Effect of combined ATG13 and PHO81 deletion on the Saccharomyces cerevisiae proteome under nitrogen starvation

A W303 yeast strain lacking both ATG13 and PHO81 was compared with wild type after both were starved of nitrogen. Atg13 is needed to activate the Atg1 kinase complex and induce autophagy during nitrogen starvation. Pho81 is a regulator of the phosphate-starvation response that the study found to act at the same kinase complex under phosphate starvation. Proteins were quantified from the non-phosphorylated peptides left after phosphopeptide enrichment.

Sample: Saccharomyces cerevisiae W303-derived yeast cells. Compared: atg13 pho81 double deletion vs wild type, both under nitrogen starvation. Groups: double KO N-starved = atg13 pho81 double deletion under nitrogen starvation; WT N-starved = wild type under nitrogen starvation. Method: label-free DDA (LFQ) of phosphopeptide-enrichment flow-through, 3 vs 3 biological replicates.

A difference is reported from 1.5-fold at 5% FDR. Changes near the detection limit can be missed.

Of 3296 proteins compared, 57 were higher and 291 lower in “double KO N-starved” than in “WT N-starved”.

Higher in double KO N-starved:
- ATG8 Autophagy-related protein 8 [2.6-fold, q=0.001]
- SUA5 Threonylcarbamoyl-AMP synthase [2.4-fold, q=0.006]
- DPB2 DNA polymerase epsilon subunit B [2.2-fold, q=0.006]
- LEE1 Zinc finger protein LEE1 [2.2-fold, q=0.002]
- RPL42B/RPL42A Large ribosomal subunit protein eL42B [2.1-fold, q=0.004]
- HEF3 Elongation factor 3B [2.1-fold, q=0.001]
- UGA4 GABA-specific permease [2-fold, q=0.0003]
- MAK31 N-alpha-acetyltransferase 38, NatC auxiliary subunit [1.9-fold, q=0.003]
- RPP1A Large ribosomal subunit protein P1A [1.9-fold, q=0.02]
- SRO9 RNA-binding protein SRO9 [1.9-fold, q=0.0002]
- GFD1 mRNA transport factor GFD1 [1.9-fold, q=0.02]
- TAT1 Valine/tyrosine/tryptophan amino-acid permease 1 [1.8-fold, q=0.01]
- YPT1 GTP-binding protein YPT1 [1.8-fold, q=0.001]
- SPE4 Spermine synthase SPE4 [1.8-fold, q=0.01]
- TY2B-DR2/TY2B-OR2 Transposon Ty2-DR2 Gag-Pol polyprotein [1.8-fold, q=0.02]
- YLR460C Uncharacterized protein YLR460C [1.8-fold, q=0.004]
- MRPL49 Large ribosomal subunit protein bL21m [1.8-fold, q=0.0005]
- OLE1 Acyl-CoA desaturase 1 [1.8-fold, q=0.001]
- TRM1 tRNA (guanine(26)-N(2))-dimethyltransferase, mitochondrial [1.7-fold, q=0.0005]
- SMY2 Protein SMY2 [1.7-fold, q=0.007]
- RPL14B/RPL14A Large ribosomal subunit protein eL14B [1.7-fold, q=0.003]
- RPL43B/RPL43A Large ribosomal subunit protein eL43B [1.7-fold, q=0.006]
- TDH2 Glyceraldehyde-3-phosphate dehydrogenase 2 [1.7-fold, q=0.02]
- RPS23B/RPS23A Small ribosomal subunit protein uS12B [1.7-fold, q=0.02]
- RNR1 Ribonucleoside-diphosphate reductase large chain 1 [1.7-fold, q=0.0008]
- FSH1 Family of serine hydrolases 1 [1.6-fold, q=0.0008]
- RPS29A Small ribosomal subunit protein uS14A [1.6-fold, q=0.05]
- GCG1 Glutathione-specific gamma-glutamylcyclotransferase [1.6-fold, q=0.03]
- TPO4 Polyamine transporter 4 [1.6-fold, q=0.007]
- RPS25A/RPS25B Small ribosomal subunit protein eS25A [1.6-fold, q=0.02]
- SEC61 Protein transport protein SEC61 [1.6-fold, q=0.001]
- RRS1 Regulator of ribosome biosynthesis [1.6-fold, q=0.05]
- SEC4 Ras-related protein SEC4 [1.6-fold, q=0.0006]
- ADH4 Alcohol dehydrogenase 4 [1.6-fold, q=0.004]
- RPL25 Large ribosomal subunit protein uL23 [1.6-fold, q=0.01]
- SCJ1 DnaJ-related protein SCJ1 [1.6-fold, q=0.003]
- PAN6 Pantoate--beta-alanine ligase [1.6-fold, q=0.006]
- EUG1 Protein disulfide-isomerase EUG1 [1.6-fold, q=0.04]
- YNR040W Uncharacterized protein YNR040W [1.6-fold, q=0.002]
- ISC1 Inositol phosphosphingolipids phospholipase C [1.5-fold, q=0.004]
- CHO2 Phosphatidylethanolamine N-methyltransferase [1.5-fold, q=0.007]
- TSC10 3-ketodihydrosphingosine reductase TSC10 [1.5-fold, q=0.008]
- RPL2B/RPL2A Large ribosomal subunit protein uL2B [1.5-fold, q=0.01]
- ZRT1 Zinc-regulated transporter 1 [1.5-fold, q=0.008]
- CWC2 Pre-mRNA-splicing factor CWC2 [1.5-fold, q=0.003]
- MRP51 Small ribosomal subunit protein bS1m [1.5-fold, q=0.001]
- NOP7 Pescadillo homolog [1.5-fold, q=0.0008]
- RPL3 Large ribosomal subunit protein uL3 [1.5-fold, q=0.01]
- YEF3 Elongation factor 3A [1.5-fold, q=0.003]
- MRP21 Small ribosomal subunit protein bS21m [1.5-fold, q=0.03]
- ERG4 Delta(24(24(1)))-sterol reductase ERG4 [1.5-fold, q=0.004]
- RSM26 Small ribosomal subunit protein mS42 [1.5-fold, q=0.001]
- RPL30 Large ribosomal subunit protein eL30 [1.5-fold, q=0.006]
- GCD10 tRNA (adenine(58)-N(1))-methyltransferase non-catalytic subunit TRM6 [1.5-fold, q=0.001]
- SHE2 SWI5-dependent HO expression protein 2 [1.5-fold, q=0.001]
- RPS30B/RPS30A Small ribosomal subunit protein eS30B [1.5-fold, q=0.006]
- SUR2 Sphingolipid C4-hydroxylase SUR2 [1.5-fold, q=0.03]

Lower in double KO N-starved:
- GND2 6-phosphogluconate dehydrogenase, decarboxylating 2 [12-fold, q=0.0001]
- AGX1 Alanine--glyoxylate aminotransferase 1 [8.6-fold, q=0.002]
- ICL1 Isocitrate lyase [7.9-fold, q=4e-06]
- ASP3-1/ASP3-4/ASP3-3/… L-asparaginase 2-1 [7.6-fold, q=1e-05]
- MLS1 Malate synthase 1 [7.1-fold, q=6e-06]
- HBT1 Protein HBT1 [6.2-fold, q=1e-05]
- YBR062C Uncharacterized RING finger protein YBR062C [6-fold, q=2e-05]
- CAT2 Carnitine O-acetyltransferase, mitochondrial [6-fold, q=0.001]
- PHO5 Repressible acid phosphatase [5.6-fold, q=0.02]
- POT1 3-ketoacyl-CoA thiolase, peroxisomal [5.5-fold, q=0.0007]
- NQM1 Transaldolase NQM1 [4.5-fold, q=6e-06]
- YIL055C Uncharacterized protein YIL055C [4.2-fold, q=0.003]
- ECM38 Glutathione hydrolase proenzyme [4.1-fold, q=4e-05]
- NPC2 Phosphatidylglycerol/phosphatidylinositol transfer protein [4.1-fold, q=0.003]
- GDH2 NAD-specific glutamate dehydrogenase [4-fold, q=4e-06]
- HSP26 Heat shock protein 26 [3.9-fold, q=4e-05]
- HXT5 Probable glucose transporter HXT5 [3.8-fold, q=3e-05]
- PUT1 Proline dehydrogenase, mitochondrial [3.7-fold, q=1e-05]
- PIG2 GSY2-interacting protein PIG2 [3.7-fold, q=0.0001]
- RTN2 Reticulon-like protein 2 [3.7-fold, q=2e-05]
- YPR127W Putative pyridoxal reductase [3.7-fold, q=1e-05]
- GRX1 Glutaredoxin-1 [3.6-fold, q=0.0003]
- ACB1 Acyl-CoA-binding protein [3.6-fold, q=0.0008]
- CCW14 Covalently-linked cell wall protein 14 [3.6-fold, q=0.0002]
- HSP30 30 kDa heat shock protein [3.5-fold, q=0.003]
- HSP12 12 kDa heat shock protein [3.4-fold, q=0.0002]
- NCE103 Carbonic anhydrase [3.4-fold, q=0.002]
- PBI2 Protease B inhibitor 2 [3.3-fold, q=0.001]
- YHR138C Uncharacterized protein YHR138C [3.3-fold, q=0.0005]
- VTC3 Vacuolar transporter chaperone 3 complex subunit 3 [3.2-fold, q=7e-05]
- YNL194C Uncharacterized plasma membrane protein YNL194C [3.2-fold, q=0.0003]
- SIC1 Protein SIC1 [3-fold, q=0.001]
- SKN1 Beta-glucan synthesis-associated protein SKN1 [3-fold, q=0.0002]
- YMR090W UPF0659 protein YMR090W [3-fold, q=1e-05]
- PNS1 Protein PNS1 [2.9-fold, q=0.001]
- PDR12 ATP-dependent permease PDR12 [2.9-fold, q=2e-05]
- SNZ1 Pyridoxal 5'-phosphate synthase subunit SNZ1 [2.8-fold, q=6e-05]
- YKL100C Probable intramembrane protease YKL100C [2.8-fold, q=0.006]
- GTO1 Glutathione S-transferase omega-like 1 [2.8-fold, q=8e-05]
- YDR262W FAS1 domain-containing protein YDR262W [2.7-fold, q=0.002]
- ATG22 Autophagy-related protein 22 [2.7-fold, q=0.005]
- YHI9 Uncharacterized isomerase YHI9 [2.5-fold, q=3e-05]
- SOL4 6-phosphogluconolactonase 4 [2.5-fold, q=0.0003]
- SSA4 Heat shock protein SSA4 [2.5-fold, q=0.0003]
- VBA1 Vacuolar basic amino acid transporter 1 [2.5-fold, q=0.0006]
- TRX2 Thioredoxin-2 [2.5-fold, q=8e-05]
- SRX1 Sulfiredoxin [2.5-fold, q=0.0006]
- SNO1 Pyridoxal 5'-phosphate synthase subunit SNO1 [2.4-fold, q=0.002]
- YGR201C Putative elongation factor 1 gamma homolog [2.4-fold, q=0.0005]
- DCS2 Inactive diphosphatase DCS2 [2.4-fold, q=0.0006]
- SRY1 L-threo-3-hydroxyaspartate ammonia-lyase [2.4-fold, q=0.0005]
- YBR085C-A Uncharacterized protein YBR085C-A [2.4-fold, q=0.006]
- YER079W Uncharacterized protein YER079W [2.4-fold, q=0.0003]
- BRE2 COMPASS component BRE2 [2.4-fold, q=0.0005]
- ISU1 Iron sulfur cluster assembly protein 1, mitochondrial [2.4-fold, q=0.001]
- YGP1 Protein YGP1 [2.4-fold, q=0.002]
- PRB1 Cerevisin [2.4-fold, q=8e-05]
- YDR461C-A Uncharacterized protein YDR461C-A [2.3-fold, q=0.009]
- YNL115C Uncharacterized vacuolar membrane protein YNL115C [2.3-fold, q=0.0003]
- MDH2 Malate dehydrogenase, cytoplasmic [2.3-fold, q=7e-05]
- RBL2 Tubulin-specific chaperone A [2.3-fold, q=0.0003]
- DIP5 Dicarboxylic amino acid permease [2.3-fold, q=0.001]
- URA10 Orotate phosphoribosyltransferase 2 [2.3-fold, q=0.001]
- OM45 Mitochondrial outer membrane protein OM45 [2.3-fold, q=6e-05]
- CRH1 Congo red hypersensitive protein 1 [2.3-fold, q=0.0004]
- CTS1 Endochitinase [2.3-fold, q=0.0003]
- UIP4 ULP1-interacting protein 4 [2.3-fold, q=0.0004]
- YNL195C Uncharacterized protein YNL195C [2.3-fold, q=0.002]
- GUT2 Glycerol-3-phosphate dehydrogenase, mitochondrial [2.2-fold, q=4e-05]
- HSP31 Glutathione-independent glyoxalase HSP31 [2.2-fold, q=0.0003]
- DSE4 Glucan endo-1,3-beta-D-glucosidase 1 [2.2-fold, q=0.0001]
- ECM4 Glutathione S-transferase omega-like 2 [2.2-fold, q=0.0009]
- GDB1 Glycogen debranching enzyme [2.2-fold, q=8e-05]
- PCL7 PHO85 cyclin-7 [2.2-fold, q=0.0003]
- MSC1 Meiotic sister chromatid recombination protein 1 [2.2-fold, q=0.0003]
- TMT1 Trans-aconitate 3-methyltransferase [2.1-fold, q=0.003]
- YNR034W-A Uncharacterized protein YNR034W-A [2.1-fold, q=0.0002]
- PKP1 [Pyruvate dehydrogenase (acetyl-transferring)] kinase 1, mitochondrial [2.1-fold, q=0.0002]
- RIB1 GTP cyclohydrolase-2 [2.1-fold, q=0.0002]
- YPD1 Phosphorelay intermediate protein YPD1 [2.1-fold, q=0.01]
- ZTA1 Probable quinone oxidoreductase [2.1-fold, q=0.0003]
- VTC1 Vacuolar transporter chaperone complex subunit 1 [2.1-fold, q=0.0004]
- ALD2 Aldehyde dehydrogenase [NAD(P)+] 1 [2.1-fold, q=0.0006]
- EIS1 Eisosome protein 1 [2.1-fold, q=0.0001]
- HSP32/SNO4 Probable glutathione-independent glyoxalase HSP32 [2.1-fold, q=0.0006]
- YAT2 Carnitine O-acetyltransferase YAT2 [2.1-fold, q=0.0003]
- FAR3 Factor arrest protein 3 [2.1-fold, q=0.01]
- TOS7 Uncharacterized membrane protein TOS7 [2-fold, q=0.0008]
- YLR257W Uncharacterized protein YLR257W [2-fold, q=0.0003]
- TMA17 Translation machinery-associated protein 17 [2-fold, q=0.002]
- HSP42 Heat shock protein 42 [2-fold, q=0.001]
- RTC3 Restriction of telomere capping protein 3 [2-fold, q=0.003]
- ADI1 Acireductone dioxygenase [2-fold, q=0.0004]
- PGD1 Mediator of RNA polymerase II transcription subunit 3 [2-fold, q=0.0009]
- YPR010C-A UPF0495 protein YPR010C-A [2-fold, q=0.0005]
- ALD3 Aldehyde dehydrogenase [NAD(P)+] 2 [2-fold, q=0.0003]
- DBP1 ATP-dependent RNA helicase DBP1 [2-fold, q=0.002]
- YLR001C FAS1 domain-containing protein YLR001C [2-fold, q=0.002]
- SSE2 Heat shock protein homolog SSE2 [2-fold, q=0.001]
- VHC1 Vacuolar cation-chloride cotransporter 1 [2-fold, q=0.005]
- MPS3 Spindle pole body assembly component MPS3 [2-fold, q=0.01]
- QDR3 Quinidine resistance protein 3 [2-fold, q=0.001]
- EMP46 Protein EMP46 [1.9-fold, q=0.003]
- SDH8 Succinate dehydrogenase assembly factor 4, mitochondrial [1.9-fold, q=0.0004]
- SLM4 Protein SLM4 [1.9-fold, q=0.0002]
- TFS1 Carboxypeptidase Y inhibitor [1.9-fold, q=0.01]
- YHR097C Uncharacterized protein YHR097C [1.9-fold, q=0.0001]
- BDH2 Probable diacetyl reductase [(R)-acetoin forming] 2 [1.9-fold, q=0.002]
- SCW4 Probable family 17 glucosidase SCW4 [1.9-fold, q=0.0002]
- RKM5 Ribosomal lysine N-methyltransferase 5 [1.9-fold, q=0.005]
- CTT1 Catalase T [1.9-fold, q=0.0003]
- HIS5 Histidinol-phosphate aminotransferase [1.9-fold, q=0.0002]
- DPP1 Diacylglycerol pyrophosphate phosphatase 1 [1.9-fold, q=0.03]
- YCL012C UPF0357 protein YCL012C [1.9-fold, q=0.0003]
- PHO11/PHO12 Acid phosphatase PHO11 [1.9-fold, q=0.0005]
- PHO8 Repressible alkaline phosphatase [1.9-fold, q=0.0002]
- VTC4 Vacuolar transporter chaperone complex subunit 4 [1.9-fold, q=0.0001]
- GLC3 1,4-alpha-glucan-branching enzyme [1.9-fold, q=0.0006]
- IRA1 Inhibitory regulator protein IRA1 [1.9-fold, q=0.0009]
- EPS1 ER-retained PMA1-suppressing protein 1 [1.8-fold, q=0.0005]
- RTG3 Retrograde regulation protein 3 [1.8-fold, q=0.005]
- COS5/COS4/COS3/… Protein COS5 [1.8-fold, q=0.0008]
- BNA1 3-hydroxyanthranilate 3,4-dioxygenase [1.8-fold, q=0.002]
- UBX3 UBX domain-containing protein 3 [1.8-fold, q=0.04]
- MDM35 Mitochondrial distribution and morphology protein 35 [1.8-fold, q=0.001]
- TSA2 Peroxiredoxin TSA2 [1.8-fold, q=0.005]
- AAD16 Putative aryl-alcohol dehydrogenase AAD16 [1.8-fold, q=0.002]
- IRC15 Increased recombination centers protein 15 [1.8-fold, q=0.02]
- ECM21 Protein ECM21 [1.8-fold, q=0.0003]
- HSP104 Heat shock protein 104 [1.8-fold, q=0.0002]
- COX12 Cytochrome c oxidase subunit 12, mitochondrial [1.8-fold, q=0.002]
- COX19 Cytochrome c oxidase assembly protein COX19 [1.8-fold, q=0.001]
- YOR289W Uncharacterized protein YOR289W [1.8-fold, q=0.002]
- PET10 Protein PET10 [1.8-fold, q=0.0006]
- FPR1 FK506-binding protein 1 [1.8-fold, q=0.001]
- NCE102 Non-classical export protein 2 [1.8-fold, q=0.004]
- PHO2 Regulatory protein PHO2 [1.8-fold, q=0.002]
- RNY1 Ribonuclease T2-like [1.7-fold, q=0.001]
- COX6 Cytochrome c oxidase subunit 6, mitochondrial [1.7-fold, q=0.001]
- TPO1 Polyamine transporter 1 [1.7-fold, q=0.003]
- YAP3 AP-1-like transcription factor YAP3 [1.7-fold, q=0.02]
- FMP27 Protein FMP27, mitochondrial [1.7-fold, q=0.01]
- PST1 Cell wall mannoprotein PST1 [1.7-fold, q=0.02]
- UBP5 Ubiquitin carboxyl-terminal hydrolase 5 [1.7-fold, q=0.0008]
- GCV3 Glycine cleavage system H protein, mitochondrial [1.7-fold, q=0.005]
- GIS2 Zinc finger protein GIS2 [1.7-fold, q=0.006]
- SER33 D-3-phosphoglycerate dehydrogenase 2 [1.7-fold, q=0.0006]
- MET2 Homoserine O-acetyltransferase [1.7-fold, q=0.007]
- MET5 Sulfite reductase [NADPH] subunit beta [1.7-fold, q=0.0005]
- SPS19 Peroxisomal 2,4-dienoyl-CoA reductase SPS19 [(3E)-enoyl-CoA-producing] [1.7-fold, q=0.007]
- YSA1 ADP-ribose pyrophosphatase [1.7-fold, q=0.002]
- UGA2 Succinate-semialdehyde dehydrogenase [NADP(+)] [1.7-fold, q=0.002]
- LEU1 3-isopropylmalate dehydratase [1.7-fold, q=0.0009]
- GCV1 Aminomethyltransferase, mitochondrial [1.7-fold, q=0.0005]
- GPB2 Guanine nucleotide-binding protein subunit beta 2 [1.7-fold, q=0.03]
- POM33 Pore membrane protein of 33 kDa [1.7-fold, q=0.005]
- FUN19 SWIRM domain-containing protein FUN19 [1.7-fold, q=0.001]
- ATG33 Autophagy-related protein 33 [1.7-fold, q=0.0008]
- COX1/AI3/AI1/… Cytochrome c oxidase subunit 1 [1.7-fold, q=0.004]
- CCC1 Protein CCC1 [1.7-fold, q=0.0005]
- ATG42 Vacuolar serine-type carboxypeptidase ATG42 [1.7-fold, q=0.0005]
- SMT3 Ubiquitin-like protein SMT3 [1.7-fold, q=0.004]
- RAD4 DNA repair protein RAD4 [1.7-fold, q=0.02]
- YDR239C Uncharacterized protein YDR239C [1.7-fold, q=0.004]
- LAM4 Membrane-anchored lipid-binding protein LAM4 [1.7-fold, q=0.04]
- ARA2 D-arabinose 1-dehydrogenase [1.7-fold, q=0.04]
- TRX3 Thioredoxin-3, mitochondrial [1.7-fold, q=0.002]
- GRX2 Glutaredoxin-2 [1.7-fold, q=0.0003]
- ERG3 Delta(7)-sterol 5(6)-desaturase ERG3 [1.7-fold, q=0.005]
- YDL057W Putative uncharacterized protein YDL057W [1.7-fold, q=0.03]
- AIM41 Altered inheritance of mitochondria protein 41, mitochondrial [1.7-fold, q=0.001]
- LSP1 Sphingolipid long chain base-responsive protein LSP1 [1.7-fold, q=0.0004]
- FLC2 Flavin carrier protein 2 [1.7-fold, q=0.002]
- NNR2 ATP-dependent (S)-NAD(P)H-hydrate dehydratase [1.6-fold, q=0.0008]
- SLO1 SCOCO-like protein 1 [1.6-fold, q=0.001]
- CAR2 Ornithine aminotransferase [1.6-fold, q=0.01]
- GLG1 Glycogenin-1 [1.6-fold, q=0.004]
- ERG25 C-4 methylsterol oxidase ERG25 [1.6-fold, q=0.003]
- MSC3 Meiotic sister-chromatid recombination protein 3 [1.6-fold, q=0.004]
- ALD4 Potassium-activated aldehyde dehydrogenase, mitochondrial [1.6-fold, q=0.0005]
- COX5A Cytochrome c oxidase subunit 5A, mitochondrial [1.6-fold, q=0.0007]
- HMX1 Heme-binding protein HMX1 [1.6-fold, q=0.002]
- YHR202W Uncharacterized protein YHR202W [1.6-fold, q=0.001]
- DAL5 Allantoate permease [1.6-fold, q=0.002]
- SET3 SET domain-containing protein 3 [1.6-fold, q=0.002]
- NAS6 Probable 26S proteasome regulatory subunit p28 [1.6-fold, q=0.001]
- NBA1 Protein NBA1 [1.6-fold, q=0.002]
- RIB5 Riboflavin synthase [1.6-fold, q=0.02]
- DSD1 D-serine dehydratase [1.6-fold, q=0.001]
- HSK3 DASH complex subunit HSK3 [1.6-fold, q=0.004]
- GPM2 Phosphoglycerate mutase 2 [1.6-fold, q=0.001]
- ARG7 Arginine biosynthesis bifunctional protein ArgJ, mitochondrial [1.6-fold, q=0.0005]
- GID7 GID complex subunit 7 [1.6-fold, q=0.006]
- BEM4 GTPase-GDP dissociation stimulator BEM4 [1.6-fold, q=0.009]
- MET10 Sulfite reductase [NADPH] flavoprotein component [1.6-fold, q=0.0006]
- VHS2 Protein VHS2 [1.6-fold, q=0.01]
- SOK1 Protein SOK1 [1.6-fold, q=0.009]
- IGO2 mRNA stability protein IGO2 [1.6-fold, q=0.002]
- KNS1 Dual specificity protein kinase KNS1 [1.6-fold, q=0.03]
- SDT1 Suppressor of disruption of TFIIS [1.6-fold, q=0.008]
- TRR2 Thioredoxin reductase 2, mitochondrial [1.6-fold, q=0.005]
- RTK1 Probable serine/threonine-protein kinase RTK1 [1.6-fold, q=0.007]
- MLC1 Myosin light chain 1 [1.6-fold, q=0.002]
- SER3 D-3-phosphoglycerate dehydrogenase 1 [1.6-fold, q=0.003]
- BLI1 Biogenesis of lysosome-related organelles complex 1 subunit BLI1 [1.6-fold, q=0.03]
- YGR130C Uncharacterized protein YGR130C [1.6-fold, q=0.0005]
- AVT1 Vacuolar amino acid transporter 1 [1.6-fold, q=0.02]
- BNI1 Protein BNI1 [1.6-fold, q=0.01]
- SPG4 Stationary phase protein 4 [1.6-fold, q=0.004]
- ATP15 ATP synthase subunit epsilon, mitochondrial [1.6-fold, q=0.004]
- YBL086C Uncharacterized protein YBL086C [1.6-fold, q=0.01]
- NVJ1 Nucleus-vacuole junction protein 1 [1.6-fold, q=0.007]
- LEU4 2-isopropylmalate synthase [1.6-fold, q=0.003]
- DAP2 Dipeptidyl aminopeptidase B [1.6-fold, q=0.002]
- ADP1 Probable ATP-dependent permease [1.6-fold, q=0.002]
- VTI1 t-SNARE VTI1 [1.6-fold, q=0.002]
- FAB1 1-phosphatidylinositol 3-phosphate 5-kinase FAB1 [1.6-fold, q=0.04]
- NCB2 Negative cofactor 2 complex subunit beta [1.6-fold, q=0.03]
- CTO1 Cold tolerance protein 1 [1.6-fold, q=0.04]
- SKN7 Transcription factor SKN7 [1.5-fold, q=0.01]
- TMC1 AN1-type zinc finger protein TMC1 [1.5-fold, q=0.02]
- MDG1 Signal transduction protein MDG1 [1.5-fold, q=0.001]
- AZF1 Transcription factor AZF1 [1.5-fold, q=0.01]
- GLC8 Protein GLC8 [1.5-fold, q=0.004]
- EXG1 Glucan 1,3-beta-glucosidase I/II [1.5-fold, q=0.003]
- DUR3 Urea active transporter [1.5-fold, q=0.001]
- NDI1 Rotenone-insensitive NADH-ubiquinone oxidoreductase, mitochondrial [1.5-fold, q=0.003]
- RTG1 Retrograde regulation protein 1 [1.5-fold, q=0.002]
- OKP1 Inner kinetochore subunit OKP1 [1.5-fold, q=0.03]
- CAF20 Cap-associated protein CAF20 [1.5-fold, q=0.02]
- WAR1 Weak acid resistance protein 1 [1.5-fold, q=0.04]
- YIR042C Uncharacterized protein YIR042C [1.5-fold, q=0.005]
- SOL1 6-phosphogluconolactonase-like protein 1 [1.5-fold, q=0.0006]
- GDH3 NADP-specific glutamate dehydrogenase 2 [1.5-fold, q=0.005]
- APE1 Vacuolar aminopeptidase 1 [1.5-fold, q=0.0008]
- ROD1 Protein ROD1 [1.5-fold, q=0.002]
- UTH1 Probable secreted beta-glucosidase UTH1 [1.5-fold, q=0.002]
- SSO1 Protein SSO1 [1.5-fold, q=0.04]
- COX13 Cytochrome c oxidase subunit 13, mitochondrial [1.5-fold, q=0.002]
- PPN1 Endopolyphosphatase [1.5-fold, q=0.002]
- YJR096W Uncharacterized oxidoreductase YJR096W [1.5-fold, q=0.008]
- ATG23 Autophagy-related protein 23 [1.5-fold, q=0.04]
- HIS4 Histidine biosynthesis trifunctional protein [1.5-fold, q=0.002]
- MAE1 NAD-dependent malic enzyme, mitochondrial [1.5-fold, q=0.004]
- UGA3 Transcriptional activator protein UGA3 [1.5-fold, q=0.04]
- COA4 Cytochrome oxidase assembly factor 4 [1.5-fold, q=0.01]
- PEP12 Syntaxin PEP12 [1.5-fold, q=0.003]
- YGL140C Uncharacterized membrane protein YGL140C [1.5-fold, q=0.004]

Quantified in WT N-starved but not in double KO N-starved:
- PDC6 Pyruvate decarboxylase isozyme 3 [3/3 replicates]
- FMP45 SUR7 family protein FMP45 [3/3 replicates]
- PAI3 Protease A inhibitor 3 [3/3 replicates]
- PMA2 Plasma membrane ATPase 2 [3/3 replicates]
- NDE2 External NADH-ubiquinone oxidoreductase 2, mitochondrial [3/3 replicates]
- PHM7 Phosphate metabolism protein 7 [3/3 replicates]
- GRX6 Monothiol glutaredoxin-6 [3/3 replicates]
- SSA3 Heat shock protein SSA3 [3/3 replicates]
- GRE1 Protein GRE1 [3/3 replicates]
- YAT1 Putative mitochondrial carnitine O-acetyltransferase [3/3 replicates]
- ATG13 Autophagy-related protein 13 [3/3 replicates]
- GTR1 GTP-binding protein GTR1 [3/3 replicates]
- ATG38 PtdIns3K complex I subunit atg38 [3/3 replicates]
- MED7 Mediator of RNA polymerase II transcription subunit 7 [3/3 replicates]
- FMP33 Mitochondrial membrane protein FMP33 [3/3 replicates]
- ATG15 Putative lipase ATG15 [3/3 replicates]
- YAP1 AP-1-like transcription factor YAP1 [3/3 replicates]
- MOH1 Protein yippee-like MOH1 [3/3 replicates]
- OPT2 Oligopeptide transporter 2 [3/3 replicates]
- MBR1 Mitochondrial biogenesis regulation protein 1 [3/3 replicates]
- POX1 Acyl-coenzyme A oxidase [3/3 replicates]
- SKG6 Protein SKG6 [3/3 replicates]
- GRR1 SCF E3 ubiquitin ligase complex F-box protein GRR1 [3/3 replicates]
- MSS4 Phosphatidylinositol 4-phosphate 5-kinase MSS4 [3/3 replicates]
- MNN4 Mannosyltransferase regulator 4 [3/3 replicates]
- FYV6 Protein FYV6 [3/3 replicates]
- YBR241C Probable metabolite transport protein YBR241C [3/3 replicates]
- YCT1 High affinity cysteine transporter [3/3 replicates]
- ATH1 Periplasmic acid trehalase ATH1 [3/3 replicates]
- SBE22 Protein SBE22 [3/3 replicates]
- EAF1 Chromatin modification-related protein EAF1 [3/3 replicates]
- MTC5 Maintenance of telomere capping protein 5 [3/3 replicates]
- SNT1 Probable DNA-binding protein SNT1 [3/3 replicates]
- CPP1 Lipid-anchored plasma membrane protein CPP1 [3/3 replicates]
- KTR6 Mannosyltransferase KTR6 [3/3 replicates]
- SPP1 COMPASS component SPP1 [3/3 replicates]
- MAL13 Maltose fermentation regulatory protein MAL13 [3/3 replicates]
- CRS5 Metallothionein-like protein CRS5 [3/3 replicates]
- VPS20 Vacuolar protein sorting-associated protein 20 [3/3 replicates]
- PRP45 Pre-mRNA-processing protein 45 [3/3 replicates]
- YML037C Uncharacterized protein YML037C [3/3 replicates]
- YDL218W Uncharacterized membrane protein YDL218W [3/3 replicates]
- PHO84 Inorganic phosphate transporter PHO84 [3/3 replicates]

The changes closely resemble those from deleting ATG13 alone under nitrogen starvation, so they mainly reflect the autophagy defect. Atg8 and ribosomal proteins are higher in the mutant. Glyoxylate-cycle and peroxisomal enzymes (ICL1, MLS1, POT1, CAT2) and stress proteins such as HSP26, HSP12 and HSP30 are lower.